## CREG1, Cellular repressor of E1A stimulateds 1, Equus caballus

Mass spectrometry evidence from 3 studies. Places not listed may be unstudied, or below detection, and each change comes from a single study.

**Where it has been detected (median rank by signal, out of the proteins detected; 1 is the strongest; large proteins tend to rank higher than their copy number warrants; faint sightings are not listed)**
yolk sac fluid | #400 of 660 (1 study)
superficial digital flexor tendon | #1600 of 4600 (1 study)
common digital extensor tendon | #2000 of 3800 (1 study)
right atrium | #2000 of 3000 (1 study)
deep digital flexor tendon | #2300 of 3900 (1 study)